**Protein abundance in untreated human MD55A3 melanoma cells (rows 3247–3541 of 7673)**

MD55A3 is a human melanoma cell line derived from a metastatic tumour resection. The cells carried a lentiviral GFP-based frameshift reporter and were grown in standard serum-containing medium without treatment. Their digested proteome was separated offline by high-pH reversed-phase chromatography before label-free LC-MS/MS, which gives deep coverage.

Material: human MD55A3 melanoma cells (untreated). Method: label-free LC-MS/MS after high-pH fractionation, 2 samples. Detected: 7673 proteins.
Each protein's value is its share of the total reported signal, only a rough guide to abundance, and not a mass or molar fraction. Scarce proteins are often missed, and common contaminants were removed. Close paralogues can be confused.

| Rank | Gene | Name | Abundance (ppm) |
| --- | --- | --- | --- |
| 3247 | CORO2A | Coronin-2A | 17 |
| 3248 | NEU1 | Sialidase-1 | 17 |
| 3249 | CTSS | Cathepsin S | 17 |
| 3250 | SAPCD2 | Suppressor APC domain-containing protein 2 | 17 |
| 3251 | DNAAF5 | Dynein axonemal assembly factor 5 | 17 |
| 3252 | HSBP1 | Heat shock factor-binding protein 1 | 17 |
| 3253 | DLGAP4 | Disks large-associated protein 4 | 17 |
| 3254 | KDM2A | Lysine-specific demethylase 2A | 17 |
| 3255 | ITGB8 | Integrin beta-8 | 17 |
| 3256 | TMEM59 | Transmembrane protein 59 | 17 |
| 3257 | NHLRC2 | NHL repeat-containing protein 2 | 17 |
| 3258 | KMT2B | Histone-lysine N-methyltransferase 2B | 17 |
| 3259 | ACTR1B | Beta-centractin | 17 |
| 3260 | COPS8 | COP9 signalosome complex subunit 8 | 17 |
| 3261 | MRPL35 | Large ribosomal subunit protein bL35m | 17 |
| 3262 | RPL36AL | Ribosomal protein eL42-like | 17 |
| 3263 | ABRAXAS2 | BRISC complex subunit Abraxas 2 | 17 |
| 3264 | AGAP3 | Arf-GAP with GTPase, ANK repeat and PH domain-containing protein 3 | 17 |
| 3265 | CISD3 | CDGSH iron-sulfur domain-containing protein 3, mitochondrial | 17 |
| 3266 | GMPPA | Mannose-1-phosphate guanylyltransferase regulatory subunit alpha | 17 |
| 3267 | TRIM2 | Tripartite motif-containing protein 2 | 17 |
| 3268 | VPS72 | Vacuolar protein sorting-associated protein 72 homolog | 17 |
| 3269 | CHCHD5 | Coiled-coil-helix-coiled-coil-helix domain-containing protein 5 | 17 |
| 3270 | PPCS | Phosphopantothenate--cysteine ligase | 17 |
| 3271 | RCOR1 | REST corepressor 1 | 17 |
| 3272 | ISG15 | Ubiquitin-like protein ISG15 | 17 |
| 3273 | TOMM7 | Mitochondrial import receptor subunit TOM7 homolog | 17 |
| 3274 | CCDC43 | Coiled-coil domain-containing protein 43 | 17 |
| 3275 | SSNA1 | Microtubule nucleation factor SSNA1 | 17 |
| 3276 | SARM1 | NAD(+) hydrolase SARM1 | 17 |
| 3277 | KIF13B | Kinesin-like protein KIF13B | 17 |
| 3278 | MAFF | Transcription factor MafF | 17 |
| 3279 | TES | Testin | 17 |
| 3280 | MGA | MAX gene-associated protein | 17 |
| 3281 | DDA1 | DET1- and DDB1-associated protein 1 | 16 |
| 3282 | COA4 | Cytochrome c oxidase assembly factor 4 homolog, mitochondrial | 16 |
| 3283 | POP4 | Ribonuclease P protein subunit p29 | 16 |
| 3284 | PTTG1 | Securin | 16 |
| 3285 | MIB1 | E3 ubiquitin-protein ligase MIB1 | 16 |
| 3286 | RABGEF1 | Rab5 GDP/GTP exchange factor | 16 |
| 3287 | CWF19L1 | CWF19-like protein 1 | 16 |
| 3288 | POGLUT3 | Protein O-glucosyltransferase 3 | 16 |
| 3289 | GINS4 | DNA replication complex GINS protein SLD5 | 16 |
| 3290 | USP19 | Ubiquitin carboxyl-terminal hydrolase 19 | 16 |
| 3291 | NCAPG | Condensin complex subunit 3 | 16 |
| 3292 | COPS2 | COP9 signalosome complex subunit 2 | 16 |
| 3293 | SYTL5 | Synaptotagmin-like protein 5 | 16 |
| 3294 | TOM1L2 | TOM1-like protein 2 | 16 |
| 3295 | SEC24C | Protein transport protein Sec24C | 16 |
| 3296 | SIRT5 | NAD-dependent protein deacylase sirtuin-5, mitochondrial | 16 |
| 3297 | MSH3 | DNA mismatch repair protein Msh3 | 16 |
| 3298 | TSSC4 | U5 small nuclear ribonucleoprotein TSSC4 | 16 |
| 3299 | PDCD2L | Programmed cell death protein 2-like | 16 |
| 3300 | YEATS4 | YEATS domain-containing protein 4 | 16 |
| 3301 | SRCAP | Helicase SRCAP | 16 |
| 3302 | SIRT7 | NAD-dependent protein deacetylase sirtuin-7 | 16 |
| 3303 | HTRA2 | Serine protease HTRA2, mitochondrial | 16 |
| 3304 | GPX1 | Glutathione peroxidase 1 | 16 |
| 3305 | CEP350 | Centrosome-associated protein 350 | 16 |
| 3306 | MEAK7 | MTOR-associated protein MEAK7 | 16 |
| 3307 | UTP23 | rRNA-processing protein UTP23 homolog | 16 |
| 3308 | LZTFL1 | Leucine zipper transcription factor-like protein 1 | 16 |
| 3309 | EXOC7 | Exocyst complex component 7 | 16 |
| 3310 | SNIP1 | Smad nuclear-interacting protein 1 | 16 |
| 3311 | SAP30 | Histone deacetylase complex subunit SAP30 | 16 |
| 3312 | ZNF629 | Zinc finger protein 629 | 16 |
| 3313 | CDT1 | DNA replication factor Cdt1 | 16 |
| 3314 | MRRF | Ribosome-recycling factor, mitochondrial | 16 |
| 3315 | ZMPSTE24 | CAAX prenyl protease 1 homolog | 16 |
| 3316 | LSM14A | Protein LSM14 homolog A | 16 |
| 3317 | CAV1 | Caveolin-1 | 16 |
| 3318 | SMAD5 | Mothers against decapentaplegic homolog 5 | 16 |
| 3319 | RCOR3 | REST corepressor 3 | 16 |
| 3320 | NUDCD1 | NudC domain-containing protein 1 | 16 |
| 3321 | ANKRD40 | Ankyrin repeat domain-containing protein 40 | 16 |
| 3322 | CIZ1 | Cip1-interacting zinc finger protein | 16 |
| 3323 | CMC2 | COX assembly mitochondrial protein 2 homolog | 16 |
| 3324 | C19orf53 | Leydig cell tumor 10 kDa protein homolog | 16 |
| 3325 | THEM6 | Protein THEM6 | 16 |
| 3326 | ZWINT | Outer kinetochore KNL1 complex subunit ZWINT | 16 |
| 3327 | MYO9B | Unconventional myosin-IXb | 16 |
| 3328 | IFT27 | Intraflagellar transport protein 27 homolog | 16 |
| 3329 | SP100 | Nuclear autoantigen Sp-100 | 16 |
| 3330 | SIN3B | Paired amphipathic helix protein Sin3b | 16 |
| 3331 | AMOTL2 | Angiomotin-like protein 2 | 16 |
| 3332 | KDM3A | Lysine-specific demethylase 3A | 16 |
| 3333 | NLE1 | Notchless protein homolog 1 | 16 |
| 3334 | SPAG7 | Sperm-associated antigen 7 | 16 |
| 3335 | UBE2Z | Ubiquitin-conjugating enzyme E2 Z | 16 |
| 3336 | IDI1 | Isopentenyl-diphosphate Delta-isomerase 1 | 16 |
| 3337 | AHRR | Aryl hydrocarbon receptor repressor | 16 |
| 3338 | ATL3 | Atlastin-3 | 16 |
| 3339 | SCPEP1 | Retinoid-inducible serine carboxypeptidase | 16 |
| 3340 | RPP38 | Ribonuclease P protein subunit p38 | 16 |
| 3341 | COX20 | Cytochrome c oxidase assembly protein COX20, mitochondrial | 16 |
| 3342 | TRADD | Tumor necrosis factor receptor type 1-associated DEATH domain protein | 16 |
| 3343 | CHAF1A | Chromatin assembly factor 1 subunit A | 16 |
| 3344 | DCP1B | mRNA-decapping enzyme 1B | 16 |
| 3345 | SPIN1 | Spindlin-1 | 16 |
| 3346 | COA3 | Cytochrome c oxidase assembly factor 3 homolog, mitochondrial | 16 |
| 3347 | PREPL | Prolyl endopeptidase-like | 16 |
| 3348 | AKIRIN2 | Akirin-2 | 16 |
| 3349 | DYRK1A | Dual-specificity tyrosine-phosphorylation-regulated kinase 1A | 16 |
| 3350 | BIRC2 | Baculoviral IAP repeat-containing protein 2 | 16 |
| 3351 | MSTO1 | Protein misato homolog 1 | 16 |
| 3352 | DHTKD1 | 2-oxoadipate dehydrogenase complex component E1 | 16 |
| 3353 | TAP2 | Antigen peptide transporter 2 | 16 |
| 3354 | AMACR | Alpha-methylacyl-CoA racemase | 16 |
| 3355 | PREB | Guanine nucleotide-exchange factor SEC12 | 16 |
| 3356 | EHHADH | Peroxisomal bifunctional enzyme | 16 |
| 3357 | HIVEP1 | Zinc finger protein 40 | 16 |
| 3358 | COL4A2 | Collagen alpha-2(IV) chain | 16 |
| 3359 | OTUD4 | OTU domain-containing protein 4 | 16 |
| 3360 | HECTD3 | E3 ubiquitin-protein ligase HECTD3 | 16 |
| 3361 | ZMYM3 | Zinc finger MYM-type protein 3 | 16 |
| 3362 | DNM1 | Dynamin-1 | 16 |
| 3363 | C1orf122 | Uncharacterized protein C1orf122 | 16 |
| 3364 | LRBA | Lipopolysaccharide-responsive and beige-like anchor protein | 16 |
| 3365 | MKLN1 | Muskelin | 16 |
| 3366 | ATG7 | Ubiquitin-like modifier-activating enzyme ATG7 | 16 |
| 3367 | ZNF428 | Zinc finger protein 428 | 16 |
| 3368 | KDSR | 3-ketodihydrosphingosine reductase | 15 |
| 3369 | FNTA | Protein farnesyltransferase/geranylgeranyltransferase type-1 subunit alpha | 15 |
| 3370 | C19orf25 | UPF0449 protein C19orf25 | 15 |
| 3371 | CACNA2D1 | Voltage-dependent calcium channel subunit alpha-2/delta-1 | 15 |
| 3372 | PHACTR4 | Phosphatase and actin regulator 4 | 15 |
| 3373 | ATP2B4 | Plasma membrane calcium-transporting ATPase 4 | 15 |
| 3374 | GSE1 | Genetic suppressor element 1 | 15 |
| 3375 | COG5 | Conserved oligomeric Golgi complex subunit 5 | 15 |
| 3376 | ZNF580 | Zinc finger protein 580 | 15 |
| 3377 | SGF29 | SAGA-associated factor 29 | 15 |
| 3378 | RIPOR1 | Rho family-interacting cell polarization regulator 1 | 15 |
| 3379 | GOLGA1 | Golgin subfamily A member 1 | 15 |
| 3380 | TBC1D9B | TBC1 domain family member 9B | 15 |
| 3381 | SMG9 | Nonsense-mediated mRNA decay factor SMG9 | 15 |
| 3382 | LACTB2 | Endoribonuclease LACTB2 | 15 |
| 3383 | STAMBPL1 | AMSH-like protease | 15 |
| 3384 | MRM1 | rRNA methyltransferase 1, mitochondrial | 15 |
| 3385 | DBR1 | Lariat debranching enzyme | 15 |
| 3386 | TFAP2C | Transcription factor AP-2 gamma | 15 |
| 3387 | GCAT | 2-amino-3-ketobutyrate coenzyme A ligase, mitochondrial | 15 |
| 3388 | TSC22D2 | TSC22 domain family protein 2 | 15 |
| 3389 | INPP1 | Inositol polyphosphate 1-phosphatase | 15 |
| 3390 | ZNF330 | Zinc finger protein 330 | 15 |
| 3391 | TOX4 | TOX high mobility group box family member 4 | 15 |
| 3392 | MORC3 | MORC family CW-type zinc finger protein 3 | 15 |
| 3393 | LRCH4 | Leucine-rich repeat and calponin homology domain-containing protein 4 | 15 |
| 3394 | MAP2K4 | Dual specificity mitogen-activated protein kinase kinase 4 | 15 |
| 3395 | MAP2K1 | Dual specificity mitogen-activated protein kinase kinase 1 | 15 |
| 3396 | CHTF18 | Chromosome transmission fidelity protein 18 homolog | 15 |
| 3397 | STIM2 | Stromal interaction molecule 2 | 15 |
| 3398 | STT3B | Dolichyl-diphosphooligosaccharide--protein glycosyltransferase subunit STT3B | 15 |
| 3399 | EPB41 | Protein 4.1 | 15 |
| 3400 | C1orf43 | Protein C1orf43 | 15 |
| 3401 | MAVS | Mitochondrial antiviral-signaling protein | 15 |
| 3402 | NDUFS4 | NADH dehydrogenase [ubiquinone] iron-sulfur protein 4, mitochondrial | 15 |
| 3403 | GATB | Glutamyl-tRNA(Gln) amidotransferase subunit B, mitochondrial | 15 |
| 3404 | ABL2 | Tyrosine-protein kinase ABL2 | 15 |
| 3405 | SIRT6 | NAD-dependent protein deacylase sirtuin-6 | 15 |
| 3406 | NPHP4 | Nephrocystin-4 | 15 |
| 3407 | GINS2 | DNA replication complex GINS protein PSF2 | 15 |
| 3408 | SEM1 | 26S proteasome complex subunit SEM1 | 15 |
| 3409 | L3HYPDH | Trans-3-hydroxy-L-proline dehydratase | 15 |
| 3410 | FMNL3 | Formin-like protein 3 | 15 |
| 3411 | PANK4 | 4'-phosphopantetheine phosphatase | 15 |
| 3412 | CTNNBIP1 | Beta-catenin-interacting protein 1 | 15 |
| 3413 | DNTTIP1 | Deoxynucleotidyltransferase terminal-interacting protein 1 | 15 |
| 3414 | TRIAP1 | TP53-regulated inhibitor of apoptosis 1 | 15 |
| 3415 | LRRC57 | Leucine-rich repeat-containing protein 57 | 15 |
| 3416 | TTC5 | Tetratricopeptide repeat protein 5 | 15 |
| 3417 | NCK1 | SH2/SH3 adapter protein NCK1 | 15 |
| 3418 | CACTIN | Splicing factor Cactin | 15 |
| 3419 | PTAR1 | Protein prenyltransferase alpha subunit repeat-containing protein 1 | 15 |
| 3420 | TMEM106B | Transmembrane protein 106B | 15 |
| 3421 | STX5 | Syntaxin-5 | 15 |
| 3422 | PPP2R1B | Serine/threonine-protein phosphatase 2A 65 kDa regulatory subunit A beta isoform | 15 |
| 3423 | TERF2 | Telomeric repeat-binding factor 2 | 15 |
| 3424 | JUNB | Transcription factor JunB | 15 |
| 3425 | SNX4 | Sorting nexin-4 | 15 |
| 3426 | RPS10P5 | GFP sequence | 15 |
| 3427 | UBE2F | NEDD8-conjugating enzyme UBE2F | 15 |
| 3428 | ARL14EP | ARL14 effector protein | 15 |
| 3429 | TOMM5 | Mitochondrial import receptor subunit TOM5 homolog | 15 |
| 3430 | PTPN2 | Tyrosine-protein phosphatase non-receptor type 2 | 15 |
| 3431 | NDUFA10 | NADH dehydrogenase [ubiquinone] 1 alpha subcomplex subunit 10, mitochondrial | 15 |
| 3432 | RNF187 | E3 ubiquitin-protein ligase RNF187 | 15 |
| 3433 | SCO2 | Protein SCO2 homolog, mitochondrial | 15 |
| 3434 | INTS11 | Integrator complex subunit 11 | 15 |
| 3435 | RTN3 | Reticulon-3 | 15 |
| 3436 | LZIC | Protein LZIC | 15 |
| 3437 | IQGAP3 | Ras GTPase-activating-like protein IQGAP3 | 15 |
| 3438 | AK4 | Adenylate kinase 4, mitochondrial | 15 |
| 3439 | GCLM | Glutamate--cysteine ligase regulatory subunit | 15 |
| 3440 | CDC34 | Ubiquitin-conjugating enzyme E2 R1 | 15 |
| 3441 | KDM4A | Lysine-specific demethylase 4A | 15 |
| 3442 | DICER1 | Endoribonuclease Dicer | 15 |
| 3443 | ARMC1 | Armadillo repeat-containing protein 1 | 15 |
| 3444 | RAB35 | Ras-related protein Rab-35 | 15 |
| 3445 | LRWD1 | Leucine-rich repeat and WD repeat-containing protein 1 | 15 |
| 3446 | DDX51 | ATP-dependent RNA helicase DDX51 | 15 |
| 3447 | DVL2 | Segment polarity protein dishevelled homolog DVL-2 | 15 |
| 3448 | DOCK1 | Dedicator of cytokinesis protein 1 | 15 |
| 3449 | PYROXD2 | Pyridine nucleotide-disulfide oxidoreductase domain-containing protein 2 | 15 |
| 3450 | CHD3 | Chromodomain-helicase-DNA-binding protein 3 | 15 |
| 3451 | COX19 | Cytochrome c oxidase assembly protein COX19 | 15 |
| 3452 | DTL | Denticleless protein homolog | 15 |
| 3453 | PUS1 | tRNA pseudouridine synthase A | 15 |
| 3454 | CBX1 | Chromobox protein homolog 1 | 15 |
| 3455 | VPS33B | Vacuolar protein sorting-associated protein 33B | 15 |
| 3456 | CTDSPL2 | CTD small phosphatase-like protein 2 | 15 |
| 3457 | GGA1 | ADP-ribosylation factor-binding protein GGA1 | 15 |
| 3458 | CEP55 | Centrosomal protein of 55 kDa | 15 |
| 3459 | CDK4 | Cyclin-dependent kinase 4 | 15 |
| 3460 | LMO4 | LIM domain transcription factor LMO4 | 15 |
| 3461 | CRYL1 | Lambda-crystallin homolog | 15 |
| 3462 | RAB8B | Ras-related protein Rab-8B | 15 |
| 3463 | PNPLA6 | Patatin-like phospholipase domain-containing protein 6 | 15 |
| 3464 | PAXX | Protein PAXX | 15 |
| 3465 | PTPRJ | Receptor-type tyrosine-protein phosphatase eta | 15 |
| 3466 | SEMA3C | Semaphorin-3C | 15 |
| 3467 | RHBDF2 | Inactive rhomboid protein 2 | 14 |
| 3468 | Mgu | Uroporphyrinogen-III synthase | 14 |
| 3469 | POLA1 | DNA polymerase alpha catalytic subunit | 14 |
| 3470 | SLC35A4 | SLC35A4 upstream open reading frame protein | 14 |
| 3471 | CEP97 | Centrosomal protein of 97 kDa | 14 |
| 3472 | MMGT1 | ER membrane protein complex subunit 5 | 14 |
| 3473 | INTS3 | Integrator complex subunit 3 | 14 |
| 3474 | LRCH3 | DISP complex protein LRCH3 | 14 |
| 3475 | DCAF6 | DDB1- and CUL4-associated factor 6 | 14 |
| 3476 | PRPF38A | Pre-mRNA-splicing factor 38A | 14 |
| 3477 | PACS1 | Phosphofurin acidic cluster sorting protein 1 | 14 |
| 3478 | ABCF3 | ATP-binding cassette sub-family F member 3 | 14 |
| 3479 | TBC1D23 | TBC1 domain family member 23 | 14 |
| 3480 | STK26 | Serine/threonine-protein kinase 26 | 14 |
| 3481 | SLC25A12 | Electrogenic aspartate/glutamate antiporter SLC25A12, mitochondrial | 14 |
| 3482 | FCF1 | rRNA-processing protein FCF1 homolog | 14 |
| 3483 | BCL7C | B-cell CLL/lymphoma 7 protein family member C | 14 |
| 3484 | EARS2 | Nondiscriminating glutamyl-tRNA synthetase EARS2, mitochondrial | 14 |
| 3485 | NDC1 | Nucleoporin NDC1 | 14 |
| 3486 | CTU1 | Cytoplasmic tRNA 2-thiolation protein 1 | 14 |
| 3487 | NOL8 | Nucleolar protein 8 | 14 |
| 3488 | MED29 | Mediator of RNA polymerase II transcription subunit 29 | 14 |
| 3489 | SAMD4B | Protein Smaug homolog 2 | 14 |
| 3490 | PIKFYVE | 1-phosphatidylinositol 3-phosphate 5-kinase | 14 |
| 3491 | LLPH | Protein LLP homolog | 14 |
| 3492 | ZBTB11 | Zinc finger and BTB domain-containing protein 11 | 14 |
| 3493 | GSDMD | Gasdermin-D | 14 |
| 3494 | DUSP11 | RNA/RNP complex-1-interacting phosphatase | 14 |
| 3495 | MLH1 | DNA mismatch repair protein Mlh1 | 14 |
| 3496 | NCBP1 | Nuclear cap-binding protein subunit 1 | 14 |
| 3497 | NDUFS3 | NADH dehydrogenase [ubiquinone] iron-sulfur protein 3, mitochondrial | 14 |
| 3498 | RAB11FIP5 | Rab11 family-interacting protein 5 | 14 |
| 3499 | BIN3 | Bridging integrator 3 | 14 |
| 3500 | MYO5A | Unconventional myosin-Va | 14 |
| 3501 | PPIL2 | RING-type E3 ubiquitin-protein ligase PPIL2 | 14 |
| 3502 | RPP25L | Ribonuclease P protein subunit p25-like protein | 14 |
| 3503 | SORBS3 | Vinexin | 14 |
| 3504 | UBL7 | Ubiquitin-like protein 7 | 14 |
| 3505 | POLR2M | DNA-directed RNA polymerase II subunit GRINL1A, isoforms 4/5 | 14 |
| 3506 | LENG9 | Leukocyte receptor cluster member 9 | 14 |
| 3507 | TRIB2 | Tribbles homolog 2 | 14 |
| 3508 | PIMREG | Protein PIMREG | 14 |
| 3509 | KCTD3 | BTB/POZ domain-containing protein KCTD3 | 14 |
| 3510 | PROX1 | Prospero homeobox protein 1 | 14 |
| 3511 | CASKIN2 | Caskin-2 | 14 |
| 3512 | ASL | Argininosuccinate lyase | 14 |
| 3513 | MZT1 | Mitotic-spindle organizing protein 1 | 14 |
| 3514 | RTN4 | Reticulon-4 | 14 |
| 3515 | RICTOR | Rapamycin-insensitive companion of mTOR | 14 |
| 3516 | MLLT1 | Protein ENL | 14 |
| 3517 | BCAT2 | Branched-chain-amino-acid aminotransferase, mitochondrial | 14 |
| 3518 | FKBP11 | Peptidyl-prolyl cis-trans isomerase FKBP11 | 14 |
| 3519 | DNAJB12 | DnaJ homolog subfamily B member 12 | 14 |
| 3520 | ZBTB21 | Zinc finger and BTB domain-containing protein 21 | 14 |
| 3521 | NUMB | Protein numb homolog | 14 |
| 3522 | SEC24D | Protein transport protein Sec24D | 14 |
| 3523 | TIMM21 | Mitochondrial import inner membrane translocase subunit Tim21 | 14 |
| 3524 | DENND10P1/DENND10 | Putative DENN domain-containing protein 10 B | 14 |
| 3525 | CMSS1 | Protein CMSS1 | 14 |
| 3526 | PPP1R12B | Protein phosphatase 1 regulatory subunit 12B | 14 |
| 3527 | LZTS2 | Leucine zipper putative tumor suppressor 2 | 14 |
| 3528 | CUTA | Protein CutA | 14 |
| 3529 | GNPDA1 | Glucosamine-6-phosphate deaminase 1 | 14 |
| 3530 | OPTN | Optineurin | 14 |
| 3531 | POLRMT | DNA-directed RNA polymerase, mitochondrial | 14 |
| 3532 | SPRED1 | Sprouty-related, EVH1 domain-containing protein 1 | 14 |
| 3533 | CCNA2 | Cyclin-A2 | 14 |
| 3534 | POLDIP2 | Polymerase delta-interacting protein 2 | 14 |
| 3535 | SDHAF3 | Succinate dehydrogenase assembly factor 3, mitochondrial | 14 |
| 3536 | MARK2 | Serine/threonine-protein kinase MARK2 | 14 |
| 3537 | DUSP4 | Dual specificity protein phosphatase 4 | 14 |
| 3538 | THOC2 | THO complex subunit 2 | 14 |
| 3539 | SRSF8 | Serine/arginine-rich splicing factor 8 | 14 |
| 3540 | TUT4 | Terminal uridylyltransferase 4 | 14 |
| 3541 | TRMT5 | tRNA (guanine(37)-N(1))-methyltransferase | 14 |